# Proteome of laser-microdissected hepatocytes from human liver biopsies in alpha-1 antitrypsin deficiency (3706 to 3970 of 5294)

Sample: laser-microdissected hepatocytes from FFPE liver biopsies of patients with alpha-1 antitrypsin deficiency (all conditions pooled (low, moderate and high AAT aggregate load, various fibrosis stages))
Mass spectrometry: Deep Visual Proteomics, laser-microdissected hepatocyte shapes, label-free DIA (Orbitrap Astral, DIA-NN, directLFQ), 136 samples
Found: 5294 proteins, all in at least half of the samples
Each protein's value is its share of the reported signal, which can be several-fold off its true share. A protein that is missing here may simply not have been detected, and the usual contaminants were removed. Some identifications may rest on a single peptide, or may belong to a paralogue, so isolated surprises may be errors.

IFT27 (Intraflagellar transport protein 27 homolog): 4.3 ppm; MTSS1 (Protein MTSS 1): 4.3 ppm; FAM3C (Protein FAM3C): 4.3 ppm; PFDN5 (Prefoldin subunit 5): 4.3 ppm; ITGB2 (Integrin beta-2): 4.3 ppm; SLC30A1 (Proton-coupled zinc antiporter SLC30A1): 4.3 ppm; CHPT1 (Cholinephosphotransferase 1): 4.3 ppm; AGO2 (Protein argonaute-2): 4.3 ppm; SMAD5 (Mothers against decapentaplegic homolog 5): 4.2 ppm; WBP11 (WW domain-binding protein 11): 4.2 ppm; DCAF1 (DDB1- and CUL4-associated factor 1): 4.2 ppm; NUB1 (NEDD8 ultimate buster 1): 4.2 ppm; TGFB1I1 (Transforming growth factor beta-1-induced transcript 1 protein): 4.2 ppm.
RCCD1 (RCC1 domain-containing protein 1): 4.2 ppm; HSCB (Iron-sulfur cluster co-chaperone protein HscB): 4.2 ppm; ARFIP1 (Arfaptin-1): 4.2 ppm; SNX25 (Sorting nexin-25): 4.2 ppm; TBC1D23 (TBC1 domain family member 23): 4.2 ppm; LRSAM1 (E3 ubiquitin-protein ligase LRSAM1): 4.2 ppm; CROCC (Rootletin): 4.2 ppm; IFIT3 (Interferon-induced protein with tetratricopeptide repeats 3): 4.2 ppm; TRIM56 (E3 ubiquitin-protein ligase TRIM56): 4.2 ppm; TRIO (Triple functional domain protein): 4.2 ppm; DDX28 (Probable ATP-dependent RNA helicase DDX28): 4.2 ppm; SLFN5 (Schlafen family member 5): 4.2 ppm; SMAP1 (Stromal membrane-associated protein 1): 4.2 ppm.
FAM114A2 (Protein FAM114A2): 4.2 ppm; GSTM2 (Glutathione S-transferase Mu 2): 4.2 ppm; LRP2 (Low-density lipoprotein receptor-related protein 2): 4.2 ppm; RAD21 (Double-strand-break repair protein rad21 homolog): 4.2 ppm; BOLA1 (BolA-like protein 1): 4.1 ppm; MPG (DNA-3-methyladenine glycosylase): 4.1 ppm; GPRC5C (G-protein coupled receptor family C group 5 member C): 4.1 ppm; SLC22A3 (Solute carrier family 22 member 3): 4.1 ppm; CCDC51 (Mitochondrial potassium channel): 4.1 ppm; FKBP7 (Peptidyl-prolyl cis-trans isomerase FKBP7): 4.1 ppm; NR3C1 (Glucocorticoid receptor): 4.1 ppm; AEBP1 (Adipocyte enhancer-binding protein 1): 4.1 ppm; UGT1A7 (UDP-glucuronosyltransferase 1A7): 4.1 ppm.
REXO2 (Oligoribonuclease, mitochondrial): 4.1 ppm; RAD23A (UV excision repair protein RAD23 homolog A): 4.1 ppm; RFX1 (MHC class II regulatory factor RFX1): 4.1 ppm; BCAS3 (BCAS3 microtubule associated cell migration factor): 4.1 ppm; FANCI (Fanconi anemia group I protein): 4.1 ppm; SYAP1 (Synapse-associated protein 1): 4.1 ppm; JMJD7 (Bifunctional peptidase and (3S)-lysyl hydroxylase JMJD7): 4.1 ppm; EXOSC4 (Exosome complex component RRP41): 4.1 ppm; PDK2 ([Pyruvate dehydrogenase (acetyl-transferring)] kinase isozyme 2, mitochondrial): 4.1 ppm; NUDT16L1 (Tudor-interacting repair regulator protein): 4.1 ppm; PCDH1 (Protocadherin-1): 4.1 ppm; PCDHGA3 (Protocadherin gamma-A3): 4.1 ppm; TFB1M (Dimethyladenosine transferase 1, mitochondrial): 4.1 ppm.
HOOK3 (Protein Hook homolog 3): 4 ppm; CAMK2B (Calcium/calmodulin-dependent protein kinase type II subunit beta): 4 ppm; PZP (Pregnancy zone protein): 4 ppm; TBC1D2 (TBC1 domain family member 2A): 4 ppm; KPNA1 (Importin subunit alpha-5): 4 ppm; ATL2 (Atlastin-2): 4 ppm; DDA1 (DET1- and DDB1-associated protein 1): 4 ppm; FADS2 (Acyl-CoA 6-desaturase): 4 ppm; DHX36 (ATP-dependent DNA/RNA helicase DHX36): 4 ppm; RBM26 (RNA-binding protein 26): 4 ppm; TRIP4 (Activating signal cointegrator 1): 4 ppm; ALPL (Alkaline phosphatase, tissue-nonspecific isozyme): 4 ppm; ASH2L (Set1/Ash2 histone methyltransferase complex subunit ASH2): 4 ppm.
ZNG1B/ZNG1A (Zinc-regulated GTPase metalloprotein activator 1B): 4 ppm; ATAD3B (ATPase family AAA domain-containing protein 3B): 4 ppm; PPIE (Peptidyl-prolyl cis-trans isomerase E): 4 ppm; JAGN1 (Protein jagunal homolog 1): 4 ppm; APP (Amyloid-beta precursor protein): 4 ppm; GMFB (Glia maturation factor beta): 4 ppm; DENND4A (C-myc promoter-binding protein): 4 ppm; ATXN2 (Ataxin-2): 4 ppm; FDX2 (Ferredoxin-2, mitochondrial): 4 ppm; TXNDC15 (Thioredoxin domain-containing protein 15): 4 ppm; PPIG (Peptidyl-prolyl cis-trans isomerase G): 4 ppm; PIR (Pirin): 4 ppm; DOP1B (Protein DOP1B): 3.9 ppm.
SREK1 (Splicing regulatory glutamine/lysine-rich protein 1): 3.9 ppm; WDR48 (WD repeat-containing protein 48): 3.9 ppm; CNN2 (Calponin-2): 3.9 ppm; SLC30A10 (Calcium/manganese antiporter SLC30A10): 3.9 ppm; BLOC1S5 (Biogenesis of lysosome-related organelles complex 1 subunit 5): 3.9 ppm; COX20 (Cytochrome c oxidase assembly protein COX20, mitochondrial): 3.9 ppm; LSG1 (Large subunit GTPase 1 homolog): 3.9 ppm; MAD1L1 (Mitotic spindle assembly checkpoint protein MAD1): 3.9 ppm; CHD1L (Chromodomain-helicase-DNA-binding protein 1-like): 3.9 ppm; TRIP11 (Thyroid receptor-interacting protein 11): 3.9 ppm; ANO6 (Anoctamin-6): 3.9 ppm; RABEP2 (Rab GTPase-binding effector protein 2): 3.9 ppm; UBE2L6 (Ubiquitin/ISG15-conjugating enzyme E2 L6): 3.9 ppm.
RABEP1 (Rab GTPase-binding effector protein 1): 3.9 ppm; NKIRAS2 (NF-kappa-B inhibitor-interacting Ras-like protein 2): 3.9 ppm; BAG3 (BAG family molecular chaperone regulator 3): 3.9 ppm; FNTB (Protein farnesyltransferase subunit beta): 3.9 ppm; CDC42EP4 (Cdc42 effector protein 4): 3.9 ppm; GABARAP/GABARAPL1 (Gamma-aminobutyric acid receptor-associated protein): 3.9 ppm; ISYNA1 (Inositol-3-phosphate synthase 1): 3.9 ppm; SLC25A24 (Mitochondrial adenyl nucleotide antiporter SLC25A24): 3.8 ppm; PLEKHA1 (Pleckstrin homology domain-containing family A member 1): 3.8 ppm; SGPP1 (Sphingosine-1-phosphate phosphatase 1): 3.8 ppm; PCIF1 (mRNA (2'-O-methyladenosine-N(6)-)-methyltransferase): 3.8 ppm; DCAF7 (DDB1- and CUL4-associated factor 7): 3.8 ppm; CASP8 (Caspase-8): 3.8 ppm.
CYBC1 (Cytochrome b-245 chaperone 1): 3.8 ppm; CWF19L1 (CWF19-like protein 1): 3.8 ppm; MSH6 (DNA mismatch repair protein Msh6): 3.8 ppm; TOE1 (Target of EGR1 protein 1): 3.8 ppm; CUL4B (Cullin-4B): 3.8 ppm; USP39 (Ubiquitin carboxyl-terminal hydrolase 39): 3.8 ppm; DYNLL1 (Dynein light chain 1, cytoplasmic): 3.8 ppm; INTS3 (Integrator complex subunit 3): 3.8 ppm; RPL7L1 (Ribosomal protein uL30-like): 3.8 ppm; HMGA1 (High mobility group protein HMG-I/HMG-Y): 3.8 ppm; ONECUT2 (One cut domain family member 2): 3.8 ppm; DDX50 (ATP-dependent RNA helicase DDX50): 3.8 ppm; AKT2 (RAC-beta serine/threonine-protein kinase): 3.8 ppm.
RNF20 (E3 ubiquitin-protein ligase BRE1A): 3.8 ppm; F11 (Coagulation factor XI): 3.8 ppm; GOLM2 (Protein GOLM2): 3.7 ppm; PCNA (Proliferating cell nuclear antigen): 3.7 ppm; TRIM65 (E3 ubiquitin-protein ligase TRIM65): 3.7 ppm; OR52H1 (Olfactory receptor 52H1): 3.7 ppm; IGBP1 (Immunoglobulin-binding protein 1): 3.7 ppm; ATXN10 (Ataxin-10): 3.7 ppm; APOA5 (Apolipoprotein A-V): 3.7 ppm; ENGASE (Cytosolic endo-beta-N-acetylglucosaminidase): 3.7 ppm; MRPL28 (Large ribosomal subunit protein bL28m): 3.7 ppm; PFN2 (Profilin-2): 3.7 ppm; SERPINB13 (Serpin B13): 3.7 ppm.
HDAC10 (Polyamine deacetylase HDAC10): 3.7 ppm; ABHD12 (Lysophosphatidylserine lipase ABHD12): 3.7 ppm; EIF5A2 (Eukaryotic translation initiation factor 5A-2): 3.7 ppm; CHTOP (Chromatin target of PRMT1 protein): 3.7 ppm; RAB33B (Ras-related protein Rab-33B): 3.7 ppm; ZFPL1 (Zinc finger protein-like 1): 3.7 ppm; TOMM34 (Mitochondrial import receptor subunit TOM34): 3.7 ppm; MFN1 (Mitofusin-1): 3.7 ppm; CRNKL1 (Crooked neck-like protein 1): 3.7 ppm; TRIM14 (Tripartite motif-containing protein 14): 3.7 ppm; PPP1R21 (Protein phosphatase 1 regulatory subunit 21): 3.7 ppm; STX18 (Syntaxin-18): 3.7 ppm; ANGPTL6 (Angiopoietin-related protein 6): 3.6 ppm.
CTR9 (RNA polymerase-associated protein CTR9 homolog): 3.6 ppm; EXOSC2 (Exosome complex component RRP4): 3.6 ppm; GSKIP (GSK3B-interacting protein): 3.6 ppm; PRP4K (Serine/threonine-protein kinase PRP4 homolog): 3.6 ppm; PHF5A (PHD finger-like domain-containing protein 5A): 3.6 ppm; UTP18 (U3 small nucleolar RNA-associated protein 18 homolog): 3.6 ppm; MRPS2 (Small ribosomal subunit protein uS2m): 3.6 ppm; EIF1AY/EIF1AX (Eukaryotic translation initiation factor 1A, Y-chromosomal): 3.6 ppm; SERPINA6 (Corticosteroid-binding globulin): 3.6 ppm; PTEN (Phosphatidylinositol 3,4,5-trisphosphate 3-phosphatase and dual-specificity protein phosphatase PTEN): 3.6 ppm; RABL6 (Rab-like protein 6): 3.6 ppm; TMED2 (Transmembrane emp24 domain-containing protein 2): 3.6 ppm; DGAT1 (Diacylglycerol O-acyltransferase 1): 3.6 ppm.
MTUS1 (Microtubule-associated tumor suppressor 1): 3.6 ppm; CCDC27 (Coiled-coil domain-containing protein 27): 3.6 ppm; MRM3 (rRNA methyltransferase 3, mitochondrial): 3.6 ppm; CHN2 (Beta-chimaerin): 3.5 ppm; YTHDC1 (YTH domain-containing protein 1): 3.5 ppm; P3H1 (Prolyl 3-hydroxylase 1): 3.5 ppm; WDR43 (WD repeat-containing protein 43): 3.5 ppm; NELFB (Negative elongation factor B): 3.5 ppm; TXNDC11 (Thioredoxin domain-containing protein 11): 3.5 ppm; WASF2 (Actin-binding protein WASF2): 3.5 ppm; C19orf12 (Protein C19orf12): 3.5 ppm; HMGCR (3-hydroxy-3-methylglutaryl-coenzyme A reductase): 3.5 ppm; FES (Tyrosine-protein kinase Fes/Fps): 3.5 ppm.
CMTM6 (CKLF-like MARVEL transmembrane domain-containing protein 6): 3.5 ppm; INTS13 (Integrator complex subunit 13): 3.5 ppm; NUP37 (Nucleoporin Nup37): 3.5 ppm; DNAJB2 (DnaJ homolog subfamily B member 2): 3.5 ppm; GLUD2 (Glutamate dehydrogenase 2, mitochondrial): 3.5 ppm; TCAF1 (TRPM8 channel-associated factor 1): 3.5 ppm; GTF2F2 (General transcription factor IIF subunit 2): 3.5 ppm; SH3GLB1 (Endophilin-B1): 3.5 ppm; DIP2A (Disco-interacting protein 2 homolog A): 3.5 ppm; COTL1 (Coactosin-like protein): 3.5 ppm; MCU (Calcium uniporter protein, mitochondrial): 3.5 ppm; VBP1 (Prefoldin subunit 3): 3.5 ppm; GSTA4 (Glutathione S-transferase A4): 3.5 ppm.
DNAJB4 (DnaJ homolog subfamily B member 4): 3.5 ppm; ZC3H4 (Zinc finger CCCH domain-containing protein 4): 3.5 ppm; POLG (DNA polymerase subunit gamma-1): 3.5 ppm; LSM12 (Protein LSM12): 3.5 ppm; ABCG5 (ATP-binding cassette sub-family G member 5): 3.5 ppm; GLTP (Glycolipid transfer protein): 3.5 ppm; PELP1 (Proline-, glutamic acid- and leucine-rich protein 1): 3.5 ppm; TUBGCP2 (Gamma-tubulin complex component 2): 3.5 ppm; GUF1 (Translation factor GUF1, mitochondrial): 3.5 ppm; FETUB (Fetuin-B): 3.5 ppm; RBM28 (RNA-binding protein 28): 3.5 ppm; LRRC57 (Leucine-rich repeat-containing protein 57): 3.5 ppm; ZNF512 (Zinc finger protein 512): 3.5 ppm.
POMP (Proteasome maturation protein): 3.5 ppm; PLGRKT (Plasminogen receptor (KT)): 3.5 ppm; RPL36 (Large ribosomal subunit protein eL36): 3.5 ppm; PPFIA3 (Liprin-alpha-3): 3.5 ppm; DMXL2 (DmX-like protein 2): 3.5 ppm; FGFR3 (Fibroblast growth factor receptor 3): 3.4 ppm; MEPCE (7SK snRNA methylphosphate capping enzyme): 3.4 ppm; ATG4B (Cysteine protease ATG4B): 3.4 ppm; NEXN (Nexilin): 3.4 ppm; MRPL47 (Large ribosomal subunit protein uL29m): 3.4 ppm; EMC4 (ER membrane protein complex subunit 4): 3.4 ppm; CAVIN2 (Caveolae-associated protein 2): 3.4 ppm; CPN2 (Carboxypeptidase N subunit 2): 3.4 ppm.
NOA1 (Nitric oxide-associated protein 1): 3.4 ppm; UCK1 (Uridine-cytidine kinase 1): 3.4 ppm; UNG (Uracil-DNA glycosylase): 3.4 ppm; LIMS1 (LIM and senescent cell antigen-like-containing domain protein 1): 3.4 ppm; ITIH3 (Inter-alpha-trypsin inhibitor heavy chain H3): 3.4 ppm; PIGO (GPI ethanolamine phosphate transferase 3, catalytic subunit): 3.4 ppm; LYRM4 (LYR motif-containing protein 4): 3.4 ppm; ABHD3 (Phospholipase ABHD3): 3.4 ppm; MTMR6 (Phosphatidylinositol-3,5-bisphosphate 3-phosphatase MTMR6): 3.4 ppm; ITGAM (Integrin alpha-M): 3.4 ppm; USP8 (Ubiquitin carboxyl-terminal hydrolase 8): 3.4 ppm; SCFD2 (Sec1 family domain-containing protein 2): 3.4 ppm; SYMPK (Symplekin): 3.4 ppm.
PEX2 (Peroxisome biogenesis factor 2): 3.4 ppm; PPP1R10 (Serine/threonine-protein phosphatase 1 regulatory subunit 10): 3.4 ppm; PRG4 (Proteoglycan 4): 3.4 ppm; SPAG7 (Sperm-associated antigen 7): 3.4 ppm; SAP30BP (SAP30-binding protein): 3.4 ppm; ANKHD1 (Ankyrin repeat and KH domain-containing protein 1): 3.4 ppm; PUS3 (tRNA pseudouridine(38/39) synthase): 3.4 ppm; NBN (Nibrin): 3.4 ppm; C6orf120 (UPF0669 protein C6orf120): 3.4 ppm; LGALS9 (Galectin-9): 3.4 ppm; LIN7A (Protein lin-7 homolog A): 3.4 ppm; SLC25A46 (Mitochondrial outer membrane protein SLC25A46): 3.4 ppm; MSI2 (RNA-binding protein Musashi homolog 2): 3.4 ppm.
EPM2AIP1 (EPM2A-interacting protein 1): 3.4 ppm; COQ4 (Ubiquinone biosynthesis protein COQ4 homolog, mitochondrial): 3.3 ppm; SMARCD2 (SWI/SNF-related matrix-associated actin-dependent regulator of chromatin subfamily D member 2): 3.3 ppm; PPP3CB (Serine/threonine-protein phosphatase 2B catalytic subunit beta isoform): 3.3 ppm; URB2 (Unhealthy ribosome biogenesis protein 2 homolog): 3.3 ppm; SLC7A2 (Cationic amino acid transporter 2): 3.3 ppm; SLC4A1AP (Kanadaptin): 3.3 ppm; CD74 (HLA class II histocompatibility antigen gamma chain): 3.3 ppm; PRDM1 (PR domain zinc finger protein 1): 3.3 ppm; NEK6 (Serine/threonine-protein kinase Nek6): 3.3 ppm; CDKN2AIP (CDKN2A-interacting protein): 3.3 ppm; GALNT1 (Polypeptide N-acetylgalactosaminyltransferase 1): 3.3 ppm; YTHDC2 (3'-5' RNA helicase YTHDC2): 3.3 ppm.
SRSF8 (Serine/arginine-rich splicing factor 8): 3.3 ppm; NIFK (MKI67 FHA domain-interacting nucleolar phosphoprotein): 3.3 ppm; MRPS11 (Small ribosomal subunit protein uS11m): 3.3 ppm; XRCC1 (DNA repair protein XRCC1): 3.3 ppm; FAM193B (Protein FAM193B): 3.3 ppm; EML1 (Echinoderm microtubule-associated protein-like 1): 3.3 ppm; COG5 (Conserved oligomeric Golgi complex subunit 5): 3.3 ppm; EIF4E2 (Eukaryotic translation initiation factor 4E type 2): 3.3 ppm; ZFYVE1 (Zinc finger FYVE domain-containing protein 1): 3.3 ppm; NUP35 (Nucleoporin NUP35): 3.3 ppm; SRM (Spermidine synthase): 3.3 ppm; HEATR3 (HEAT repeat-containing protein 3): 3.3 ppm; NDUFAF6 (NADH dehydrogenase (ubiquinone) complex I, assembly factor 6): 3.3 ppm.
PAIP1 (Polyadenylate-binding protein-interacting protein 1): 3.3 ppm; TUBGCP3 (Gamma-tubulin complex component 3): 3.3 ppm; DENND4C (DENN domain-containing protein 4C): 3.3 ppm; OGFOD2 (2-oxoglutarate and iron-dependent oxygenase domain-containing protein 2): 3.3 ppm; TATDN1 (Deoxyribonuclease TATDN1): 3.2 ppm.